== Arabidopsis thaliana Vacuolar protein sorting-associated protein 32 homolog 2 (VPS32.2) ==

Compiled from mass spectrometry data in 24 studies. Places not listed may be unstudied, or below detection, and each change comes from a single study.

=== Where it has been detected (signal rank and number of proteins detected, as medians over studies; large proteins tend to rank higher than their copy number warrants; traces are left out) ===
leaf | no. 890 of 3000 (3 studies, 820 to 1400)
whole plant | no. 1800 of 4900 (3 studies, 1700 to 2400)
leaf epidermis (Arabidopsis thaliana with Fusarium graminearum) | no. 1800 of 3600 (1 study)
seedling | no. 2200 of 4700 (7 studies, 1200 to 3700)
shoot | no. 2600 of 6000 (3 studies, 2100 to 3600)
root | no. 2900 of 7100 (4 studies, 2600 to 4500)
seed | no. 3300 of 7800 (1 study)
rosette | no. 2900 of 4600 (2 studies, 2500 to 3200)

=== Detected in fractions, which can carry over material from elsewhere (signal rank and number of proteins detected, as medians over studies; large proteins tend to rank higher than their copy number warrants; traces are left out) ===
chloroplasts | no. 850 of 3700 (1 study)

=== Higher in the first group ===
Cvi-0 vs Col-0, imbibed seeds, monosomal fraction — seeds of Arabidopsis thaliana accession Cvi-0 vs seeds of Arabidopsis thaliana accession Col-0 — 2.7× (n=3)
nitrogen starvation vs control with nitrogen — Arabidopsis thaliana Col-0 plants — 1.9× (n=4)

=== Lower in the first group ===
carbon starvation vs control with carbon — Arabidopsis thaliana Col-0 plants — 1.5× (n=4)